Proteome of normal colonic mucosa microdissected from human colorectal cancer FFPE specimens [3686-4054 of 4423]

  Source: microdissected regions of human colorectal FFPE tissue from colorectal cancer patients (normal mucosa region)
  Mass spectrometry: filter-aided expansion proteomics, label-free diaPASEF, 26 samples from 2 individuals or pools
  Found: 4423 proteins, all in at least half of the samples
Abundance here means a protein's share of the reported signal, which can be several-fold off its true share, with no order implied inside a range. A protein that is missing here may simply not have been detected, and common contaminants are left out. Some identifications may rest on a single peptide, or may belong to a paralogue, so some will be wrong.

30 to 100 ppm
  ABCC4, ATP-binding cassette sub-family C member 4
  ANK1, Ankyrin-1
  BAZ2A, Bromodomain adjacent to zinc finger domain protein 2A
  DDX10, Probable ATP-dependent RNA helicase DDX10
  DNAJB2, DnaJ homolog subfamily B member 2
  DNAJC1, DnaJ homolog subfamily C member 1
  DPP4, Dipeptidyl peptidase 4
  ECM1, Extracellular matrix protein 1
  EXOC6B, Exocyst complex component 6B
  EXOSC6, Exosome complex component MTR3
  GOLGA1, Golgin subfamily A member 1
  HCCS, Holocytochrome c-type synthase
  IGBP1, Immunoglobulin-binding protein 1
  IGFALS, Insulin-like growth factor-binding protein complex acid labile subunit
  IGHV3-64D, Immunoglobulin heavy variable 3-64D
  IGKV4-1, Immunoglobulin kappa variable 4-1
  IL18, Interleukin-18
  KPNA2, Importin subunit alpha-1
  MGMT, Methylated-DNA--protein-cysteine methyltransferase
  MOB2, MOB kinase activator 2
  NAXD, ATP-dependent (S)-NAD(P)H-hydrate dehydratase
  NUDT18, 8-oxo-dGDP phosphatase NUDT18
  PAK1IP1, p21-activated protein kinase-interacting protein 1
  PEAK1, Inactive tyrosine-protein kinase PEAK1
  PIGS, GPI-anchor transamidase component PIGS
  PITHD1, PITH domain-containing protein 1
  PRKG1, cGMP-dependent protein kinase 1
  PTPRS, Receptor-type tyrosine-protein phosphatase S
  RCSD1, CapZ-interacting protein
  ROCK1, Rho-associated protein kinase 1
  RTCA, RNA 3'-terminal phosphate cyclase
  SEC13, Protein SEC13 homolog
  SELENOO, Protein adenylyltransferase SelO, mitochondrial
  SELENOS, Selenoprotein S
  SLC26A2, Sulfate transporter
  SNX18, Sorting nexin-18
  STAB1, Stabilin-1
  STING1, Stimulator of interferon genes protein
  SUPV3L1, ATP-dependent RNA helicase SUPV3L1, mitochondrial
  THNSL1, Threonine synthase-like 1
  TLK2, Serine/threonine-protein kinase tousled-like 2
  TMEM87A, Transmembrane protein 87A
  UBXN7, UBX domain-containing protein 7
  VPS4A, Vacuolar protein sorting-associated protein 4A
  YBX3, Y-box-binding protein 3
  ZHX2, Zinc fingers and homeoboxes protein 2

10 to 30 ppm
  A2ML1, Alpha-2-macroglobulin-like protein 1
  AAMDC, Mth938 domain-containing protein
  AARSD1, Alanyl-tRNA editing protein Aarsd1
  AASS, Alpha-aminoadipic semialdehyde synthase, mitochondrial
  ABCB1, ATP-dependent translocase ABCB1
  ABCD1, ATP-binding cassette sub-family D member 1
  ABCF2, ATP-binding cassette sub-family F member 2
  ABHD10, Palmitoyl-protein thioesterase ABHD10, mitochondrial
  ADA, Adenosine deaminase
  ADISSP, Adipose-secreted signaling protein
  AFAP1, Actin filament-associated protein 1
  AGT, Angiotensinogen
  ALOX15, Polyunsaturated fatty acid lipoxygenase ALOX15
  ALPL, Alkaline phosphatase, tissue-nonspecific isozyme
  ANKMY2, Ankyrin repeat and MYND domain-containing protein 2
  ANKRD17, Ankyrin repeat domain-containing protein 17
  ANKRD44, Serine/threonine-protein phosphatase 6 regulatory ankyrin repeat subunit B
  ANKS1A, Ankyrin repeat and SAM domain-containing protein 1A
  AP1G2, AP-1 complex subunit gamma-like 2
  APIP, Methylthioribulose-1-phosphate dehydratase
  APOC1, Apolipoprotein C-I
  APOD, Apolipoprotein D
  APOOL, MICOS complex subunit MIC27
  APTX, Aprataxin
  ARHGAP15, Rho GTPase-activating protein 15
  ARHGAP31, Rho GTPase-activating protein 31
  ARHGAP45, Rho GTPase-activating protein 45
  ARHGAP9, Rho GTPase-activating protein 9
  ARHGEF12, Rho guanine nucleotide exchange factor 12
  ARMC8, Armadillo repeat-containing protein 8
  ARMH3, Armadillo-like helical domain-containing protein 3
  ATG9A, Autophagy-related protein 9A
  ATP5MF, ATP synthase F(0) complex subunit f, mitochondrial
  ATP6V1G1, V-type proton ATPase subunit G 1
  ATRN, Attractin
  ATRX, Transcriptional regulator ATRX
  BAG2, BAG family molecular chaperone regulator 2
  BAIAP2, BAR/IMD domain-containing adapter protein 2
  BAIAP2L1, BAR/IMD domain-containing adapter protein 2-like 1
  BCL2L13, Bcl-2-like protein 13
  BIN3, Bridging integrator 3
  BLOC1S5, Biogenesis of lysosome-related organelles complex 1 subunit 5
  BOLA3, BolA-like protein 3
  BRI3BP, BRI3-binding protein
  BSDC1, BSD domain-containing protein 1
  BTN3A3, Butyrophilin subfamily 3 member A3
  BYSL, Bystin
  C1orf174, UPF0688 protein C1orf174
  CBR4, 3-oxoacyl-[acyl-carrier-protein] reductase
  CC2D1B, Coiled-coil and C2 domain-containing protein 1B
  CCDC25, Coiled-coil domain-containing protein 25
  CCDC51, Mitochondrial potassium channel
  CCDC88C, Protein Daple
  CDK7, Cyclin-dependent kinase 7
  CEP170, Centrosomal protein of 170 kDa
  CHD2, Chromodomain-helicase-DNA-binding protein 2
  CLEC3B, Tetranectin
  CLPB, Mitochondrial disaggregase
  CLPTM1L, Lipid scramblase CLPTM1L
  CMTM4, CKLF-like MARVEL transmembrane domain-containing protein 4
  CMTM6, CKLF-like MARVEL transmembrane domain-containing protein 6
  CNNM3, Metal transporter CNNM3
  COMMD9, COMM domain-containing protein 9
  CPLANE1, Ciliogenesis and planar polarity effector 1
  CPOX, Oxygen-dependent coproporphyrinogen-III oxidase, mitochondrial
  CRNKL1, Crooked neck-like protein 1
  CXorf38, Uncharacterized protein CXorf38
  DAG1, Dystroglycan 1
  DAGLB, Diacylglycerol lipase-beta
  DBR1, Lariat debranching enzyme
  DCK, Deoxycytidine kinase
  DCUN1D1, DCN1-like protein 1
  DDX56, Probable ATP-dependent RNA helicase DDX56
  DEF6, Differentially expressed in FDCP 6 homolog
  DGKA, Diacylglycerol kinase alpha
  DMAP1, DNA methyltransferase 1-associated protein 1
  DNAJA1, DnaJ homolog subfamily A member 1
  DNAJA3, DnaJ homolog subfamily A member 3, mitochondrial
  DNAJC21, DnaJ homolog subfamily C member 21
  DOCK9, Dedicator of cytokinesis protein 9
  DOK2, Docking protein 2
  DPYSL4, Dihydropyrimidinase-related protein 4
  DTD1, D-aminoacyl-tRNA deacylase 1
  DYM, Dymeclin
  DYNLL2, Dynein light chain 2, cytoplasmic
  DYSF, Dysferlin
  EARS2, Nondiscriminating glutamyl-tRNA synthetase EARS2, mitochondrial
  ECHDC1, Ethylmalonyl-CoA decarboxylase
  EEFSEC, Selenocysteine-specific elongation factor
  EIF2B2, Translation initiation factor eIF2B subunit beta
  EIPR1, EARP and GARP complex-interacting protein 1
  ELN, Elastin
  ELP2, Elongator complex protein 2
  EML3, Echinoderm microtubule-associated protein-like 3
  ENGASE, Cytosolic endo-beta-N-acetylglucosaminidase
  ERBIN, Erbin
  ERI3, ERI1 exoribonuclease 3
  EVL, Ena/VASP-like protein
  FAM186A, Protein FAM186A
  FAM83H, Protein FAM83H
  FAM91A1, Protein FAM91A1
  FCHSD1, F-BAR and double SH3 domains protein 1
  FKBP15, FK506-binding protein 15
  FOXP1, Forkhead box protein P1
  FOXRED1, FAD-dependent oxidoreductase domain-containing protein 1
  FUS, RNA-binding protein FUS
  FYTTD1, UAP56-interacting factor
  GAN, Gigaxonin
  GFM2, Ribosome-releasing factor 2, mitochondrial
  GGA1, ADP-ribosylation factor-binding protein GGA1
  GIGYF2, GRB10-interacting GYF protein 2
  GSK3A, Glycogen synthase kinase-3 alpha
  GTF2F1, General transcription factor IIF subunit 1
  GYS1, Glycogen [starch] synthase, muscle
  H3C1, Histone H3.1
  HAAO, 3-hydroxyanthranilate 3,4-dioxygenase
  HAT1, Histone acetyltransferase type B catalytic subunit
  HAUS5, HAUS augmin-like complex subunit 5
  HMGN1, Non-histone chromosomal protein HMG-14
  HTRA2, Serine protease HTRA2, mitochondrial
  ICAM1, Intercellular adhesion molecule 1
  IFI30, Gamma-interferon-inducible lysosomal thiol reductase
  IGHV3-49, Immunoglobulin heavy variable 3-49
  IGHV3-9, Immunoglobulin heavy variable 3-9
  IGKV3D-15, Immunoglobulin kappa variable 3D-15
  IGLV2-11, Immunoglobulin lambda variable 2-11
  INPP1, Inositol polyphosphate 1-phosphatase
  KDM2A, Lysine-specific demethylase 2A
  KIF1B, Kinesin-like protein KIF1B
  KIF1C, Kinesin-like protein KIF1C
  KLK1, Kallikrein-1
  KPNA3, Importin subunit alpha-4
  KYAT3, Kynurenine--oxoglutarate transaminase 3
  LAMA2, Laminin subunit alpha-2
  LAMB3, Laminin subunit beta-3
  LAS1L, Ribosomal biogenesis protein LAS1L
  LCMT1, Leucine carboxyl methyltransferase 1
  LFNG, Beta-1,3-N-acetylglucosaminyltransferase lunatic fringe
  LIMD1, LIM domain-containing protein 1
  LRSAM1, E3 ubiquitin-protein ligase LRSAM1
  LSM3, U6 snRNA-associated Sm-like protein LSm3
  LZIC, Protein LZIC
  MAP2K6, Dual specificity mitogen-activated protein kinase kinase 6
  MBD2, Methyl-CpG-binding domain protein 2
  MCMBP, Mini-chromosome maintenance complex-binding protein
  METTL17, Ribosome assembly protein METTL17, mitochondrial
  MGST1, Microsomal glutathione S-transferase 1
  MICU1, Calcium uptake protein 1, mitochondrial
  MINDY1, Ubiquitin carboxyl-terminal hydrolase MINDY-1
  MMAB, Corrinoid adenosyltransferase MMAB
  MMUT, Methylmalonyl-CoA mutase, mitochondrial
  MOCS3, Adenylyltransferase and sulfurtransferase MOCS3
  MPP1, 55 kDa erythrocyte membrane protein
  MRC1, Macrophage mannose receptor 1
  MRPL13, Large ribosomal subunit protein uL13m
  MRPL18, Large ribosomal subunit protein uL18m
  MRPL39, Large ribosomal subunit protein mL39
  MRPL4, Large ribosomal subunit protein uL4m
  MRPL41, Large ribosomal subunit protein mL41
  MRPL43, Large ribosomal subunit protein mL43
  MRPL53, Large ribosomal subunit protein mL53
  MRPL54, Large ribosomal subunit protein mL54
  MRPS10, Small ribosomal subunit protein uS10m
  MRPS18B, Small ribosomal subunit protein mS40
  MRTO4, mRNA turnover protein 4 homolog
  MTMR6, Phosphatidylinositol-3,5-bisphosphate 3-phosphatase MTMR6
  MX2, Interferon-induced GTP-binding protein Mx2
  MYD88, Myeloid differentiation primary response protein MyD88
  NAA50, N-alpha-acetyltransferase 50
  NACA, Nascent polypeptide-associated complex subunit alpha, muscle-specific form
  NCOR2, Nuclear receptor corepressor 2
  NDUFA6, NADH dehydrogenase [ubiquinone] 1 alpha subcomplex subunit 6
  NDUFAF4, NADH dehydrogenase [ubiquinone] 1 alpha subcomplex assembly factor 4
  NDUFB7, NADH dehydrogenase [ubiquinone] 1 beta subcomplex subunit 7
  NEXN, Nexilin
  NMI, N-myc-interactor
  NOB1, RNA-binding protein NOB1
  NOP14, Nucleolar protein 14
  NPC2, NPC intracellular cholesterol transporter 2
  NPNT, Nephronectin
  NRDC, Nardilysin
  NT5C3B, 7-methylguanosine phosphate-specific 5'-nucleotidase
  NUDT12, NAD-capped RNA hydrolase NUDT12
  NUDT16L1, Tudor-interacting repair regulator protein
  NUDT6, Nucleoside diphosphate-linked moiety X motif 6
  NUDT9, ADP-ribose pyrophosphatase, mitochondrial
  NUP188, Nucleoporin NUP188
  NUP43, Nucleoporin Nup43
  ORC2, Origin recognition complex subunit 2
  OS9, Protein OS-9
  OSBP, Oxysterol-binding protein 1
  OTUD4, OTU domain-containing protein 4
  PALM, Paralemmin-1
  PAPOLA, Poly(A) polymerase alpha
  PATL1, Protein PAT1 homolog 1
  PDCD5, Programmed cell death protein 5
  PDCL3, Phosducin-like protein 3
  PDLIM3, PDZ and LIM domain protein 3
  PHF23, PHD finger protein 23
  PHF8, Histone lysine demethylase PHF8
  PHIP, PH-interacting protein
  PHKG2, Phosphorylase b kinase gamma catalytic chain, liver/testis isoform
  PIGO, GPI ethanolamine phosphate transferase 3, catalytic subunit
  PLCD3, 1-phosphatidylinositol 4,5-bisphosphate phosphodiesterase delta-3
  PLEKHA2, Pleckstrin homology domain-containing family A member 2
  PLK1, Serine/threonine-protein kinase PLK1
  PLOD1, Procollagen-lysine,2-oxoglutarate 5-dioxygenase 1
  PLXNA1, Plexin-A1
  PODN, Podocan
  POGLUT1, Protein O-glucosyltransferase 1
  POGZ, Pogo transposable element with ZNF domain
  POLD1, DNA polymerase delta catalytic subunit
  POLDIP2, Polymerase delta-interacting protein 2
  PON1, Serum paraoxonase/arylesterase 1
  PPFIA1, Liprin-alpha-1
  PPFIBP2, Liprin-beta-2
  PPIL3, Peptidyl-prolyl cis-trans isomerase-like 3
  PPP2R5A, Serine/threonine-protein phosphatase 2A 56 kDa regulatory subunit alpha isoform
  PPP6C, Serine/threonine-protein phosphatase 6 catalytic subunit
  PREX1, Phosphatidylinositol 3,4,5-trisphosphate-dependent Rac exchanger 1 protein
  PRNP, Major prion protein
  PTGES, Prostaglandin E synthase
  PTPN12, Tyrosine-protein phosphatase non-receptor type 12
  PTPRK, Receptor-type tyrosine-protein phosphatase kappa
  QPCTL, Glutaminyl-peptide cyclotransferase-like protein
  QRICH1, Transcriptional regulator QRICH1
  QTRT1, Queuine tRNA-ribosyltransferase catalytic subunit 1
  RAB30, Ras-related protein Rab-30
  RABGEF1, Rab5 GDP/GTP exchange factor
  RAD23A, UV excision repair protein RAD23 homolog A
  RAI14, Ankycorbin
  RALGAPA1, Ral GTPase-activating protein subunit alpha-1
  RAP1GAP, Rap1 GTPase-activating protein 1
  RBBP5, Retinoblastoma-binding protein 5
  RBP5, Retinol-binding protein 5
  RBX1, E3 ubiquitin-protein ligase RBX1
  RELCH, RAB11-binding protein RELCH
  RFT1, Man(5)GlcNAc(2)-PP-dolichol translocation protein RFT1
  RGS10, Regulator of G-protein signaling 10
  RGS19, Regulator of G-protein signaling 19
  RHPN2, Rhophilin-2
  RIDA, 2-iminobutanoate/2-iminopropanoate deaminase
  RPL22L1, Ribosomal protein eL22-like
  RPS27L, Ribosomal protein eS27-like
  RRAGA, Ras-related GTP-binding protein A
  RRM1, Ribonucleoside-diphosphate reductase large subunit
  RRP1, Ribosomal RNA processing protein 1 homolog A
  RSRC2, Arginine/serine-rich coiled-coil protein 2
  S100P, Protein S100-P
  SATB2, DNA-binding protein SATB2
  SBF2, Myotubularin-related protein 13
  SCG2, Secretogranin-2
  SCPEP1, Retinoid-inducible serine carboxypeptidase
  SEH1L, Nucleoporin SEH1
  SEMA4G, Semaphorin-4G
  SFXN4, Sideroflexin-4
  SHOC2, Leucine-rich repeat protein SHOC-2
  SLC35F6, Solute carrier family 35 member F6
  SLC39A7, Zinc transporter SLC39A7
  SLC7A5, Large neutral amino acids transporter small subunit 1
  SMAGP, Small cell adhesion glycoprotein
  SMC2, Structural maintenance of chromosomes protein 2
  SMU1, WD40 repeat-containing protein SMU1
  SNRNP40, U5 small nuclear ribonucleoprotein 40 kDa protein
  SORT1, Sortilin
  SP2, Transcription factor Sp2
  SPEN, Msx2-interacting protein
  SSR3, Translocon-associated protein subunit gamma
  STAMBP, STAM-binding protein
  STIM2, Stromal interaction molecule 2
  STK38, Serine/threonine-protein kinase 38
  STX17, Syntaxin-17
  SUMF1, Formylglycine-generating enzyme
  SYNJ2BP, Synaptojanin-2-binding protein
  SYPL1, Synaptophysin-like protein 1
  TACO1, Translational activator of cytochrome c oxidase 1
  TGOLN2, Trans-Golgi network integral membrane protein 2
  THG1L, Probable tRNA(His) guanylyltransferase
  TIMM23, Mitochondrial import inner membrane translocase subunit Tim23
  TMEM106B, Transmembrane protein 106B
  TMEM14C, Transmembrane protein 14C
  TMEM63B, Mechanosensitive cation channel TMEM63B
  TMTC3, Protein O-mannosyl-transferase TMTC3
  TOP2A, DNA topoisomerase 2-alpha
  TRAPPC1, Trafficking protein particle complex subunit 1
  TRIM47, E3 ubiquitin-protein ligase TRIM47
  TRPV2, Transient receptor potential cation channel subfamily V member 2
  TSC2, Tuberin
  TTC19, Tetratricopeptide repeat protein 19, mitochondrial
  TUSC3, Dolichyl-diphosphooligosaccharide--protein glycosyltransferase subunit TUSC3
  UACA, Uveal autoantigen with coiled-coil domains and ankyrin repeats
  UGT2B4, UDP-glucuronosyltransferase 2B4
  UNK, RING finger protein unkempt homolog
  UPF2, Regulator of nonsense transcripts 2
  USE1, Vesicle transport protein USE1
  USP19, Ubiquitin carboxyl-terminal hydrolase 19
  USP28, Ubiquitin carboxyl-terminal hydrolase 28
  USP40, Ubiquitin carboxyl-terminal hydrolase 40
  USP48, Ubiquitin carboxyl-terminal hydrolase 48
  USP8, Ubiquitin carboxyl-terminal hydrolase 8
  VAMP2, Vesicle-associated membrane protein 2
  VAV2, Guanine nucleotide exchange factor VAV2
  VKORC1, Vitamin K epoxide reductase complex subunit 1
  VPS28, Vacuolar protein sorting-associated protein 28 homolog
  VPS50, Syndetin
  VWF, von Willebrand factor
  WASHC2A, WASH complex subunit 2A
  WDR37, WD repeat-containing protein 37
  WDR43, WD repeat-containing protein 43
  WDR55, WD repeat-containing protein 55
  WDR75, WD repeat-containing protein 75
  WDR81, WD repeat-containing protein 81
  WWOX, WW domain-containing oxidoreductase
  WWP2, NEDD4-like E3 ubiquitin-protein ligase WWP2
  XRN1, 5'-3' exoribonuclease 1
  ZC2HC1A, Zinc finger C2HC domain-containing protein 1A
  ZC3H11A, Zinc finger CCCH domain-containing protein 11A
  ZGPAT, Zinc finger CCCH-type with G patch domain-containing protein
  ZNF24, Zinc finger protein 24
  ZNF512, Zinc finger protein 512
  ZNF592, Zinc finger protein 592
  ZNF598, E3 ubiquitin-protein ligase ZNF598
  ZNRD2, Protein ZNRD2